Protein abundance in untreated human HCT116 colorectal carcinoma cells [1-491 of 7379]

HCT116 is a human colorectal carcinoma line, grown here in McCoy's 5A medium with fetal bovine serum. These are the untreated control cells from a study that combined expression, thermal solubility and cysteine redox proteomics to examine auranofin, a gold compound that inhibits thioredoxin reductase 1.

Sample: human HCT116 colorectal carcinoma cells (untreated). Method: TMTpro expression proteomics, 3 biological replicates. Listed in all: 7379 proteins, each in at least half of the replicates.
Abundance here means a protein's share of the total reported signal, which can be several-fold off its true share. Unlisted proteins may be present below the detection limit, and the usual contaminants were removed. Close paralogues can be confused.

gene	accession	protein	abundance (ppm)
GAPDH	P04406	Glyceraldehyde-3-phosphate dehydrogenase	21000
ACTG1	P63261	Actin, cytoplasmic 2	21000
HSPA8	P11142	Heat shock cognate 71 kDa protein	14000
EEF2	P13639	Elongation factor 2	14000
ENO1	P06733	Alpha-enolase	12000
EEF1A1	P68104	Elongation factor 1-alpha 1	12000
EZR	P15311	Ezrin	11000
HSPD1	P10809	60 kDa heat shock protein, mitochondrial	10000
AKAP12	Q02952	A-kinase anchor protein 12	9700
PKM	P14618	Pyruvate kinase PKM	9500
TUBA1A	Q71U36	Tubulin alpha-1A chain	8600
HSP90AB1	P08238	Heat shock protein HSP 90-beta	8600
LDHB	P07195	L-lactate dehydrogenase B chain	8300
ALDOA	P04075	Fructose-bisphosphate aldolase A	7900
P4HB	P07237	Protein disulfide-isomerase	7500
ANXA2	P07355	Annexin A2	7400
ACTN4	O43707	Alpha-actinin-4	7100
HSPA5	P11021	Endoplasmic reticulum chaperone BiP	6700
MYH9	P35579	Myosin-9	6600
PRDX1	Q06830	Peroxiredoxin-1	6300
NME2	P22392	Nucleoside diphosphate kinase B	6200
AHNAK	Q09666	Neuroblast differentiation-associated protein AHNAK	6100
ATP5F1A	P25705	ATP synthase F(1) complex subunit alpha, mitochondrial	6000
PPIA	P62937	Peptidyl-prolyl cis-trans isomerase A	5500
LDHA	P00338	L-lactate dehydrogenase A chain	5400
TUBB4B	P68371	Tubulin beta-4B chain	5300
HSPA9	P38646	Stress-70 protein, mitochondrial	5000
HSP90B1	P14625	Endoplasmin	4700
TKT	P29401	Transketolase	4700
MDH1	P40925	Malate dehydrogenase, cytoplasmic	4600
YWHAZ	P63104	14-3-3 protein zeta/delta	4300
PTMA	P06454	Prothymosin alpha	4300
VCL	P18206	Vinculin	4300
TPI1	P60174	Triosephosphate isomerase	4200
HSPA1A	P0DMV8	Heat shock 70 kDa protein 1A	4200
STIP1	P31948	Stress-induced-phosphoprotein 1	4100
CCT8	P50990	T-complex protein 1 subunit theta	3800
HSP90AA1	P07900	Heat shock protein HSP 90-alpha	3700
PGK1	P00558	Phosphoglycerate kinase 1	3600
FABP5	Q01469	Fatty acid-binding protein 5	3600
CCT5	P48643	T-complex protein 1 subunit epsilon	3500
TFRC	P02786	Transferrin receptor protein 1	3500
PCNA	P12004	Proliferating cell nuclear antigen	3400
CALM3	P0DP25	Calmodulin-3	3400
CCT3	P49368	T-complex protein 1 subunit gamma	3400
AHCY	P23526	Adenosylhomocysteinase	3200
CCT4	P50991	T-complex protein 1 subunit delta	3200
EIF4B	P23588	Eukaryotic translation initiation factor 4B	3200
PHB2	Q99623	Prohibitin-2	3200
FLNA	P21333	Filamin-A	3200
ACTA2	P62736	Actin, aortic smooth muscle	3000
VDAC1	P21796	Non-selective voltage-gated ion channel VDAC1	2800
PFN1	P07737	Profilin-1	2800
CCT6A	P40227	T-complex protein 1 subunit zeta	2700
LMNA	P02545	Prelamin-A/C	2600
CCT7	Q99832	T-complex protein 1 subunit eta	2600
ATP1A1	P05023	Sodium/potassium-transporting ATPase subunit alpha-1	2500
PEBP1	P30086	Phosphatidylethanolamine-binding protein 1	2400
RPS27A	P62979	Ubiquitin-ribosomal protein eS31 fusion protein	2400
VCP	P55072	Transitional endoplasmic reticulum ATPase	2400
KHSRP	Q92945	Far upstream element-binding protein 2	2400
PAICS	P22234	Bifunctional phosphoribosylaminoimidazole carboxylase/phosphoribosylaminoimidazole succinocarboxamide synthetase	2300
FASN	P49327	Fatty acid synthase	2200
MDH2	P40926	Malate dehydrogenase, mitochondrial	2200
PFKP	Q01813	ATP-dependent 6-phosphofructokinase, platelet type	2200
HSPA4	P34932	Heat shock 70 kDa protein 4	2200
GPI	P06744	Glucose-6-phosphate isomerase	2200
NPM1	P06748	Nucleophosmin	2200
HMGB1	P09429	High mobility group protein B1	2100
CLTC	Q00610	Clathrin heavy chain 1	2100
YWHAE	P62258	14-3-3 protein epsilon	2000
PDIA4	P13667	Protein disulfide-isomerase A4	2000
GOT2	P00505	Aspartate aminotransferase, mitochondrial	2000
SOD1	P00441	Superoxide dismutase [Cu-Zn]	2000
CCT2	P78371	T-complex protein 1 subunit beta	1900
BTF3	P20290	Transcription factor BTF3	1900
LGALS1	P09382	Galectin-1	1900
CAP1	Q01518	Adenylyl cyclase-associated protein 1	1900
CANX	P27824	Calnexin	1900
DDB1	Q16531	DNA damage-binding protein 1	1900
CALR	P27797	Calreticulin	1800
YWHAQ	P27348	14-3-3 protein theta	1800
PARK7	Q99497	Parkinson disease protein 7	1800
CFL1	P23528	Cofilin-1	1800
ANXA3	P12429	Annexin A3	1800
VDAC2	P45880	Non-selective voltage-gated ion channel VDAC2	1800
ADH5	P11766	Alcohol dehydrogenase class-3	1800
HSPE1	P61604	10 kDa heat shock protein, mitochondrial	1800
FSCN1	Q16658	Fascin	1800
ABCE1	P61221	ATP-binding cassette sub-family E member 1	1800
TCP1	P17987	T-complex protein 1 subunit alpha	1700
ATP5F1B	P06576	ATP synthase F(1) complex subunit beta, mitochondrial	1700
PPIB	P23284	Peptidyl-prolyl cis-trans isomerase B	1700
PLIN3	O60664	Perilipin-3	1700
PDIA3	P30101	Protein disulfide-isomerase A3	1700
FLNB	O75369	Filamin-B	1700
RAB1A	P62820	Ras-related protein Rab-1A	1700
KRT18	P05783	Keratin, type I cytoskeletal 18	1700
NUDC	Q9Y266	Nuclear migration protein nudC	1600
RPSA	P08865	Small ribosomal subunit protein uS2	1600
ALDH1A3	P47895	Retinaldehyde dehydrogenase 3	1600
PLEC	Q15149	Plectin	1500
RPN1	P04843	Dolichyl-diphosphooligosaccharide--protein glycosyltransferase subunit 1	1500
FUBP1	Q96AE4	Far upstream element-binding protein 1	1500
CYB5B	O43169	Cytochrome b5 type B	1500
MAP4	P27816	Microtubule-associated protein 4	1500
EEF1G	P26641	Elongation factor 1-gamma	1500
EIF4A3	P38919	Eukaryotic initiation factor 4A-III	1500
TXN	P10599	Thioredoxin	1400
PSMA1	P25786	Proteasome subunit alpha type-1	1400
PRDX2	P32119	Peroxiredoxin-2	1400
RACK1	P63244	Small ribosomal subunit protein RACK1	1400
TRAP1	Q12931	Heat shock protein 75 kDa, mitochondrial	1400
GARS1	P41250	Glycine--tRNA ligase	1400
PGAM1	P18669	Phosphoglycerate mutase 1	1400
PYGL	P06737	Glycogen phosphorylase, liver form	1400
ICAM1	P05362	Intercellular adhesion molecule 1	1400
PRDX6	P30041	Peroxiredoxin-6	1400
CPOX	P36551	Oxygen-dependent coproporphyrinogen-III oxidase, mitochondrial	1300
SHMT2	P34897	Serine hydroxymethyltransferase, mitochondrial	1300
MIF	P14174	Macrophage migration inhibitory factor	1300
MSN	P26038	Moesin	1300
CAND1	Q86VP6	Cullin-associated NEDD8-dissociated protein 1	1300
RUVBL2	Q9Y230	RuvB-like 2	1300
EEF1A2	Q05639	Elongation factor 1-alpha 2	1300
ARF3	P61204	ADP-ribosylation factor 3	1300
TPT1	P13693	Translationally-controlled tumor protein	1300
IPO5	O00410	Importin-5	1300
CLIC1	O00299	Chloride intracellular channel protein 1	1300
ACLY	P53396	ATP-citrate synthase	1200
IMPDH2	P12268	Inosine-5'-monophosphate dehydrogenase 2	1200
PPA1	Q15181	Inorganic pyrophosphatase	1200
CDC37	Q16543	Hsp90 co-chaperone Cdc37	1200
MTHFD1	P11586	C-1-tetrahydrofolate synthase, cytoplasmic	1200
CAPN1	P07384	Calpain-1 catalytic subunit	1200
TPM4	P67936	Tropomyosin alpha-4 chain	1200
ACTN1	P12814	Alpha-actinin-1	1200
SLC25A3	Q00325	Solute carrier family 25 member 3	1200
LASP1	Q14847	LIM and SH3 domain protein 1	1200
BSG	P35613	Basigin	1200
NOLC1	Q14978	Nucleolar and coiled-body phosphoprotein 1	1100
RPL5	P46777	Large ribosomal subunit protein uL18	1100
RAB11B	Q15907	Ras-related protein Rab-11B	1100
NCL	P19338	Nucleolin	1100
ARHGDIA	P52565	Rho GDP-dissociation inhibitor 1	1100
RDX	P35241	Radixin	1100
RAN	P62826	GTP-binding nuclear protein Ran	1100
EIF5A	P63241	Eukaryotic translation initiation factor 5A-1	1100
PSMA6	P60900	Proteasome subunit alpha type-6	1100
GOT1	P17174	Aspartate aminotransferase, cytoplasmic	1100
ATIC	P31939	Bifunctional purine biosynthesis protein ATIC	1100
ANP32A	P39687	Acidic leucine-rich nuclear phosphoprotein 32 family member A	1100
RPS18	P62269	Small ribosomal subunit protein uS13	1100
TLN1	Q9Y490	Talin-1	1100
PRKCSH	P14314	Glucosidase 2 subunit beta	1100
RUVBL1	Q9Y265	RuvB-like 1	1100
NPEPPS	P55786	Puromycin-sensitive aminopeptidase	1100
UBE2V1	Q13404	Ubiquitin-conjugating enzyme E2 variant 1	1100
DYNC1H1	Q14204	Cytoplasmic dynein 1 heavy chain 1	1000
MYOF	Q9NZM1	Myoferlin	1000
SPTAN1	Q13813	Spectrin alpha chain, non-erythrocytic 1	1000
NACA	Q13765	Nascent polypeptide-associated complex subunit alpha	1000
MAT2A	P31153	S-adenosylmethionine synthase isoform type-2	1000
PSMA7	O14818	Proteasome subunit alpha type-7	1000
TXNRD1	Q16881	Thioredoxin reductase 1, cytoplasmic	1000
SLC3A2	P08195	Amino acid transporter heavy chain SLC3A2	1000
CHORDC1	Q9UHD1	Cysteine and histidine-rich domain-containing protein 1	1000
MTAP	Q13126	S-methyl-5'-thioadenosine phosphorylase	1000
H1-4	P10412	Histone H1.4	1000
PSAT1	Q9Y617	Phosphoserine aminotransferase	1000
RANBP2	P49792	E3 SUMO-protein ligase RanBP2	990
CAPRIN1	Q14444	Caprin-1	990
PGD	P52209	6-phosphogluconate dehydrogenase, decarboxylating	980
ACOT7	O00154	Cytosolic acyl coenzyme A thioester hydrolase	970
HSPH1	Q92598	Heat shock protein 105 kDa	970
SORD	Q00796	Sorbitol dehydrogenase	950
CKB	P12277	Creatine kinase B-type	940
EEF1B2	P24534	Elongation factor 1-beta	940
RANBP1	P43487	Ran-specific GTPase-activating protein	940
FKBP4	Q02790	Peptidyl-prolyl cis-trans isomerase FKBP4	940
HNRNPK	P61978	Heterogeneous nuclear ribonucleoprotein K	930
PSMA4	P25789	Proteasome subunit alpha type-4	930
RPS3	P23396	Small ribosomal subunit protein uS3	930
DLD	P09622	Dihydrolipoyl dehydrogenase, mitochondrial	930
RPS10	P46783	Small ribosomal subunit protein eS10	920
PSMC6	P62333	26S proteasome regulatory subunit 10B	920
FLNC	Q14315	Filamin-C	920
PPAT	Q06203	Amidophosphoribosyltransferase	910
GSR	P00390	Glutathione reductase, mitochondrial	910
ITGB1	P05556	Integrin beta-1	910
GANAB	Q14697	Neutral alpha-glucosidase AB	910
NAA15	Q9BXJ9	N-alpha-acetyltransferase 15, NatA auxiliary subunit	900
ANP32B	Q92688	Acidic leucine-rich nuclear phosphoprotein 32 family member B	900
PDIA6	Q15084	Protein disulfide-isomerase A6	900
PSMA3	P25788	Proteasome subunit alpha type-3	900
RPS21	P63220	Small ribosomal subunit protein eS21	890
SFN	P31947	14-3-3 protein sigma	890
RPS3A	P61247	Small ribosomal subunit protein eS1	890
PSMD2	Q13200	26S proteasome non-ATPase regulatory subunit 2	890
YWHAG	P61981	14-3-3 protein gamma	880
EPCAM	P16422	Epithelial cell adhesion molecule	880
OAT	P04181	Ornithine aminotransferase, mitochondrial	880
GPD2	P43304	Glycerol-3-phosphate dehydrogenase, mitochondrial	880
TCOF1	Q13428	Treacle protein	870
GLUD1	P00367	Glutamate dehydrogenase 1, mitochondrial	870
TXNDC5	Q8NBS9	Thioredoxin domain-containing protein 5	870
TALDO1	P37837	Transaldolase	860
ARPC2	O15144	Actin-related protein 2/3 complex subunit 2	860
MYL6	P60660	Myosin light polypeptide 6	860
GDI2	P50395	Rab GDP dissociation inhibitor beta	850
WDR1	O75083	WD repeat-containing protein 1	850
ABHD10	Q9NUJ1	Palmitoyl-protein thioesterase ABHD10, mitochondrial	850
KRT19	P08727	Keratin, type I cytoskeletal 19	850
SERBP1	Q8NC51	SERPINE1 mRNA-binding protein 1	840
LTA4H	P09960	Leukotriene A-4 hydrolase	840
CAV1	Q03135	Caveolin-1	830
TBCA	O75347	Tubulin-specific chaperone A	830
CDC42	P60953	Cell division control protein 42 homolog	820
NHERF1	O14745	Na(+)/H(+) exchange regulatory cofactor NHE-RF1	820
ANXA1	P04083	Annexin A1	820
NASP	P49321	Nuclear autoantigenic sperm protein	810
SERPINH1	P50454	Serpin H1	810
SARS1	P49591	Serine--tRNA ligase, cytoplasmic	800
LRRC59	Q96AG4	Leucine-rich repeat-containing protein 59	800
PHB1	P35232	Prohibitin 1	800
DNAJA1	P31689	DnaJ homolog subfamily A member 1	800
CSE1L	P55060	Exportin-2	800
FH	P07954	Fumarate hydratase, mitochondrial	800
AK2	P54819	Adenylate kinase 2, mitochondrial	800
RAB10	P61026	Ras-related protein Rab-10	790
USP5	P45974	Ubiquitin carboxyl-terminal hydrolase 5	790
AARS1	P49588	Alanine--tRNA ligase, cytoplasmic	790
RAB6A	P20340	Ras-related protein Rab-6A	780
VDAC3	Q9Y277	Non-selective voltage-gated ion channel VDAC3	780
RAD23B	P54727	UV excision repair protein RAD23 homolog B	780
PRMT1	Q99873	Protein arginine N-methyltransferase 1	770
ATP2A2	P16615	Sarcoplasmic/endoplasmic reticulum calcium ATPase 2	770
GSS	P48637	Glutathione synthetase	760
RRM1	P23921	Ribonucleoside-diphosphate reductase large subunit	760
UQCRC2	P22695	Cytochrome b-c1 complex subunit 2, mitochondrial	760
PRPS2	P11908	Ribose-phosphate pyrophosphokinase 2	760
RAC1	P63000	Ras-related C3 botulinum toxin substrate 1	750
ADSL	P30566	Adenylosuccinate lyase	750
CBX3	Q13185	Chromobox protein homolog 3	750
RAB7A	P51149	Ras-related protein Rab-7a	750
SPTBN1	Q01082	Spectrin beta chain, non-erythrocytic 1	750
GLO1	Q04760	Lactoylglutathione lyase	740
PSMD1	Q99460	26S proteasome non-ATPase regulatory subunit 1	740
TPD52L2	O43399	Tumor protein D54	730
COX4I1	P13073	Cytochrome c oxidase subunit 4 isoform 1, mitochondrial	730
NME1	P15531	Nucleoside diphosphate kinase A	730
VBP1	P61758	Prefoldin subunit 3	730
RPS4X	P62701	Small ribosomal subunit protein eS4, X isoform	730
ANXA5	P08758	Annexin A5	730
NAMPT	P43490	Nicotinamide phosphoribosyltransferase	730
PRMT5	O14744	Protein arginine N-methyltransferase 5	720
IDH1	O75874	Isocitrate dehydrogenase [NADP] cytoplasmic	720
SDHA	P31040	Succinate dehydrogenase [ubiquinone] flavoprotein subunit, mitochondrial	720
EFTUD2	Q15029	116 kDa U5 small nuclear ribonucleoprotein component	720
APRT	P07741	Adenine phosphoribosyltransferase	720
PABPC1	P11940	Polyadenylate-binding protein 1	710
IDH3A	P50213	Isocitrate dehydrogenase [NAD] subunit alpha, mitochondrial	710
UBA1	P22314	Ubiquitin-like modifier-activating enzyme 1	710
RHOA	P61586	Transforming protein RhoA	700
CAPNS1	P04632	Calpain small subunit 1	700
RPS2	P15880	Small ribosomal subunit protein uS5	700
JUP	P14923	Junction plakoglobin	700
GSTO1	P78417	Glutathione S-transferase omega-1	700
RBBP7	Q16576	Histone-binding protein RBBP7	690
CALU	O43852	Calumenin	690
SKP1	P63208	S-phase kinase-associated protein 1	690
SMAP	O00193	Small acidic protein	690
RAB1B	Q9H0U4	Ras-related protein Rab-1B	680
CAPZB	P47756	F-actin-capping protein subunit beta	680
SLC2A1	P11166	Solute carrier family 2, facilitated glucose transporter member 1	680
PLS3	P13797	Plastin-3	670
LONP1	P36776	Lon protease homolog, mitochondrial	670
DHX15	O43143	ATP-dependent RNA helicase DHX15	670
XRCC6	P12956	X-ray repair cross-complementing protein 6	670
HDGF	P51858	Hepatoma-derived growth factor	670
TUFM	P49411	Elongation factor Tu, mitochondrial	670
IQGAP1	P46940	Ras GTPase-activating-like protein IQGAP1	670
DLST	P36957	Dihydrolipoyllysine-residue succinyltransferase component of 2-oxoglutarate dehydrogenase complex, mitochondrial	660
PSMC2	P35998	26S proteasome regulatory subunit 7	660
ACAT1	P24752	Acetyl-CoA acetyltransferase, mitochondrial	660
ACTR2	P61160	Actin-related protein 2	650
GART	P22102	Trifunctional purine biosynthetic protein adenosine-3	650
PSMA2	P25787	Proteasome subunit alpha type-2	650
RPL11	P62913	Large ribosomal subunit protein uL5	650
RPS11	P62280	Small ribosomal subunit protein uS17	650
WARS1	P23381	Tryptophan--tRNA ligase, cytoplasmic	640
KIF5B	P33176	Kinesin-1 heavy chain	640
ALDH9A1	P49189	4-trimethylaminobutyraldehyde dehydrogenase	640
CAPN2	P17655	Calpain-2 catalytic subunit	640
VAPA	Q9P0L0	Vesicle-associated membrane protein-associated protein A	640
PGM2	Q96G03	Phosphopentomutase	630
MYL12B	O14950	Myosin regulatory light chain 12B	630
LIMA1	Q9UHB6	LIM domain and actin-binding protein 1	630
PSMB5	P28074	Proteasome subunit beta type-5	630
ACADVL	P49748	Very long-chain specific acyl-CoA dehydrogenase, mitochondrial	630
CS	O75390	Citrate synthase, mitochondrial	630
PCMT1	P22061	Protein-L-isoaspartate(D-aspartate) O-methyltransferase	630
RPS9	P46781	Small ribosomal subunit protein uS4	630
NARS1	O43776	Asparagine--tRNA ligase, cytoplasmic	630
CTNNA1	P35221	Catenin alpha-1	630
PPP2CA	P67775	Serine/threonine-protein phosphatase 2A catalytic subunit alpha isoform	620
RRBP1	Q9P2E9	Ribosome-binding protein 1	620
HSPB1	P04792	Heat shock protein beta-1	620
SPTA1	P02549	Spectrin alpha chain, erythrocytic 1	620
HNRNPD	Q14103	Heterogeneous nuclear ribonucleoprotein D0	620
PSMA5	P28066	Proteasome subunit alpha type-5	620
GNPDA1	P46926	Glucosamine-6-phosphate deaminase 1	620
PRRC2C	Q9Y520	Protein PRRC2C	610
SYNCRIP	O60506	Heterogeneous nuclear ribonucleoprotein Q	610
SSB	P05455	Lupus La protein	610
RPL4	P36578	Large ribosomal subunit protein uL4	600
PCBD1	P61457	Pterin-4-alpha-carbinolamine dehydratase	590
GSPT1	P15170	Eukaryotic peptide chain release factor GTP-binding subunit ERF3A	590
TPR	P12270	Nucleoprotein TPR	590
SUGT1	Q9Y2Z0	Protein SGT1 homolog	590
SEPTIN9	Q9UHD8	Septin-9	590
ARCN1	P48444	Coatomer subunit delta	590
PRKDC	P78527	DNA-dependent protein kinase catalytic subunit	590
PSMB1	P20618	Proteasome subunit beta type-1	590
PAFAH1B1	P43034	Platelet-activating factor acetylhydrolase IB subunit beta	580
PCBP1	Q15365	Poly(rC)-binding protein 1	580
NUCKS1	Q9H1E3	Nuclear ubiquitous casein and cyclin-dependent kinase substrate 1	580
SSBP1	Q04837	Single-stranded DNA-binding protein, mitochondrial	580
S100A6	P06703	Protein S100-A6	580
ST13	P50502	Hsc70-interacting protein	580
DSTN	P60981	Destrin	580
ACTR3	P61158	Actin-related protein 3	580
ADSS2	P30520	Adenylosuccinate synthetase isozyme 2	580
ATP5PO	P48047	ATP synthase peripheral stalk subunit OSCP, mitochondrial	580
IMPA1	P29218	Inositol monophosphatase 1	570
PRPF19	Q9UMS4	Pre-mRNA-processing factor 19	570
GLG1	Q92896	Golgi apparatus protein 1	570
CTTN	Q14247	Src substrate cortactin	570
SLC16A3	O15427	Monocarboxylate transporter 4	570
EFHD2	Q96C19	EF-hand domain-containing protein D2	560
ILF3	Q12906	Interleukin enhancer-binding factor 3	560
HYOU1	Q9Y4L1	Hypoxia up-regulated protein 1	560
EIF4A1	P60842	Eukaryotic initiation factor 4A-I	560
SEPTIN7	Q16181	Septin-7	560
CAT	P04040	Catalase	560
COPB2	P35606	Coatomer subunit beta'	560
API5	Q9BZZ5	Apoptosis inhibitor 5	550
H2BC3	P33778	Histone H2B type 1-B	550
ATP5F1C	P36542	ATP synthase F(1) complex subunit gamma, mitochondrial	550
EIF5	P55010	Eukaryotic translation initiation factor 5	540
UBE2K	P61086	Ubiquitin-conjugating enzyme E2 K	540
TARS1	P26639	Threonine--tRNA ligase 1, cytoplasmic	540
PTMS	P20962	Parathymosin	540
PSMC5	P62195	26S proteasome regulatory subunit 8	540
CACYBP	Q9HB71	Calcyclin-binding protein	540
ASNS	P08243	Asparagine synthetase [glutamine-hydrolyzing]	540
PA2G4	Q9UQ80	Proliferation-associated protein 2G4	540
COX5A	P20674	Cytochrome c oxidase subunit 5A, mitochondrial	540
THOP1	P52888	Thimet oligopeptidase	540
LETM1	O95202	Mitochondrial proton/calcium exchanger protein	540
EEA1	Q15075	Early endosome antigen 1	530
PAK2	Q13177	Serine/threonine-protein kinase PAK 2	530
SEPTIN2	Q15019	Septin-2	530
KPNB1	Q14974	Importin subunit beta-1	530
PSMD12	O00232	26S proteasome non-ATPase regulatory subunit 12	530
TSN	Q15631	Translin	530
RPS13	P62277	Small ribosomal subunit protein uS15	530
RPL14	P50914	Large ribosomal subunit protein eL14	530
ATP1B3	P54709	Sodium/potassium-transporting ATPase subunit beta-3	530
NAA10	P41227	N-alpha-acetyltransferase 10	530
EIF4H	Q15056	Eukaryotic translation initiation factor 4H	530
HNRNPU	Q00839	Heterogeneous nuclear ribonucleoprotein U	520
YWHAH	Q04917	14-3-3 protein eta	520
RPS5	P46782	Small ribosomal subunit protein uS7	520
LAP3	P28838	Cytosol aminopeptidase	520
PSME3	P61289	Proteasome activator complex subunit 3	520
RAB8A	P61006	Ras-related protein Rab-8A	520
FKBP3	Q00688	Peptidyl-prolyl cis-trans isomerase FKBP3	520
RPLP2	P05387	Large ribosomal subunit protein P2	520
RCC2	Q9P258	Protein RCC2	510
PPP2R1A	P30153	Serine/threonine-protein phosphatase 2A 65 kDa regulatory subunit A alpha isoform	510
NAP1L1	P55209	Nucleosome assembly protein 1-like 1	510
MCM3	P25205	DNA replication licensing factor MCM3	510
BCAP31	P51572	B-cell receptor-associated protein 31	510
EEF1D	P29692	Elongation factor 1-delta	510
BUB3	O43684	Mitotic checkpoint protein BUB3	510
MCM6	Q14566	DNA replication licensing factor MCM6	510
ETFA	P13804	Electron transfer flavoprotein subunit alpha, mitochondrial	510
UGGT1	Q9NYU2	UDP-glucose:glycoprotein glucosyltransferase 1	500
ALDH18A1	P54886	Delta-1-pyrroline-5-carboxylate synthase	500
SCP2	P22307	Sterol carrier protein 2	500
CAPZA1	P52907	F-actin-capping protein subunit alpha-1	500
HMGB2	P26583	High mobility group protein B2	500
PYGB	P11216	Glycogen phosphorylase, brain form	500
SERPINB9	P50453	Serpin B9	500
UBAP2L	Q14157	Ubiquitin-associated protein 2-like	490
PXN	P49023	Paxillin	490
PRDX3	P30048	Thioredoxin-dependent peroxide reductase, mitochondrial	490
WDR43	Q15061	WD repeat-containing protein 43	490
ASPH	Q12797	Aspartyl/asparaginyl beta-hydroxylase	490
PPP3CA	Q08209	Protein phosphatase 3 catalytic subunit alpha	480
C1QBP	Q07021	Complement component 1 Q subcomponent-binding protein, mitochondrial	480
CNDP2	Q96KP4	Cytosolic non-specific dipeptidase	480
CAST	P20810	Calpastatin	470
PSME2	Q9UL46	Proteasome activator complex subunit 2	470
AHSA1	O95433	Activator of 90 kDa heat shock protein ATPase homolog 1	470
PYCR1	P32322	Pyrroline-5-carboxylate reductase 1, mitochondrial	470
PGM1	P36871	Phosphoglucomutase-1	470
RPS6	P62753	Small ribosomal subunit protein eS6	470
EPB41L2	O43491	Band 4.1-like protein 2	460
APEH	P13798	Acylamino-acid-releasing enzyme	460
YBX1	P67809	Y-box-binding protein 1	460
TMED9	Q9BVK6	Transmembrane emp24 domain-containing protein 9	460
XRN2	Q9H0D6	5'-3' exoribonuclease 2	460
SAE1	Q9UBE0	SUMO-activating enzyme subunit 1	460
PHGDH	O43175	D-3-phosphoglycerate dehydrogenase	460
TFG	Q92734	Protein TFG	460
CUL3	Q13618	Cullin-3	460
CCDC6	Q16204	Coiled-coil domain-containing protein 6	450
CLTA	P09496	Clathrin light chain A	450
DSG2	Q14126	Desmoglein-2	450
IMMT	Q16891	MICOS complex subunit MIC60	450
SLC25A5	P05141	ADP/ATP translocase 2	450
DDX39A	O00148	ATP-dependent RNA helicase DDX39A	450
ACTR1A	P61163	Alpha-centractin	450
MYDGF	Q969H8	Myeloid-derived growth factor	450
PSMD3	O43242	26S proteasome non-ATPase regulatory subunit 3	450
EIF5B	O60841	Eukaryotic translation initiation factor 5B	450
RPLP1	P05386	Large ribosomal subunit protein P1	450
MKI67	P46013	Proliferation marker protein Ki-67	450
PNP	P00491	Purine nucleoside phosphorylase	450
BLMH	Q13867	Bleomycin hydrolase	450
RPLP0	P05388	Large ribosomal subunit protein uL10	440
TUBA4A	P68366	Tubulin alpha-4A chain	440
ETFB	P38117	Electron transfer flavoprotein subunit beta	440
PSMD6	Q15008	26S proteasome non-ATPase regulatory subunit 6	440
CNBP	P62633	CCHC-type zinc finger nucleic acid binding protein	440
RPL10A	P62906	Large ribosomal subunit protein uL1	440
SNRNP200	O75643	U5 small nuclear ribonucleoprotein 200 kDa helicase	440
PSMD11	O00231	26S proteasome non-ATPase regulatory subunit 11	440
SNRPF	P62306	Small nuclear ribonucleoprotein F	440
MCM7	P33993	DNA replication licensing factor MCM7	430
METAP2	P50579	Methionine aminopeptidase 2	430
SF1	Q15637	Splicing factor 1	430
EIF3A	Q14152	Eukaryotic translation initiation factor 3 subunit A	430
SF3B3	Q15393	Splicing factor 3B subunit 3	430
MYG1	Q9HB07	MYG1 exonuclease	430
JPT1	Q9UK76	Jupiter microtubule associated homolog 1	430
RPL26	P61254	Large ribosomal subunit protein uL24	430
H2AJ	Q9BTM1	Histone H2A.J	430
SNRPA	P09012	U1 small nuclear ribonucleoprotein A	430
RPL7A	P62424	Large ribosomal subunit protein eL8	420
UQCRC1	P31930	Cytochrome b-c1 complex subunit 1, mitochondrial	420
APMAP	Q9HDC9	Adipocyte plasma membrane-associated protein	420
AP2B1	P63010	AP-2 complex subunit beta	420
OLA1	Q9NTK5	Obg-like ATPase 1	420
CHCHD3	Q9NX63	MICOS complex subunit MIC19	420
GMPS	P49915	GMP synthase [glutamine-hydrolyzing]	420
CALD1	Q05682	Caldesmon	420
CDV3	Q9UKY7	Protein CDV3 homolog	420
CSNK2A1	P68400	Casein kinase II subunit alpha	420
UBE2N	P61088	Ubiquitin-conjugating enzyme E2 N	420
EWSR1	Q01844	RNA-binding protein EWS	420
PSMC4	P43686	26S proteasome regulatory subunit 6B	420
ATP5PD	O75947	ATP synthase peripheral stalk subunit d, mitochondrial	420
PSMD8	P48556	26S proteasome non-ATPase regulatory subunit 8	420
MTDH	Q86UE4	Protein LYRIC	410
SNRPD2	P62316	Small nuclear ribonucleoprotein Sm D2	410
ATXN2L	Q8WWM7	Ataxin-2-like protein	410
COTL1	Q14019	Coactosin-like protein	410
ERP29	P30040	Endoplasmic reticulum resident protein 29	410
RPL8	P62917	Large ribosomal subunit protein uL2	410
RPS20	P60866	Small ribosomal subunit protein uS10	410
GSTP1	P09211	Glutathione S-transferase P	410
ADK	P55263	Adenosine kinase	410
MARCKS	P29966	Myristoylated alanine-rich C-kinase substrate	410
RPL17	P18621	Large ribosomal subunit protein uL22	400
MCM5	P33992	DNA replication licensing factor MCM5	400
AKR1A1	P14550	Aldo-keto reductase family 1 member A1	400
PDLIM5	Q96HC4	PDZ and LIM domain protein 5	400
HLA-C	P10321	HLA class I histocompatibility antigen, C alpha chain	400
RPS12	P25398	Small ribosomal subunit protein eS12	400
B2M	P61769	Beta-2-microglobulin	400
SMS	P52788	Spermine synthase	400
G6PD	P11413	Glucose-6-phosphate 1-dehydrogenase	390
DCTPP1	Q9H773	dCTP pyrophosphatase 1	390
RPL37	P61927	Large ribosomal subunit protein eL37	390
LMNB1	P20700	Lamin-B1	390
H4C1	P62805	Histone H4	390
ESD	P10768	S-formylglutathione hydrolase	390
COPG1	Q9Y678	Coatomer subunit gamma-1	390

The most abundant proteins are the usual core of a proliferating cell line: glycolytic enzymes such as GAPDH, enolase and pyruvate kinase, cytoplasmic actin, translation elongation factors, and the HSP70, HSP90 and chaperonin (CCT) folding machinery. Ezrin and AKAP12 rank unusually high and reflect this line's epithelial, membrane-cytoskeletal character.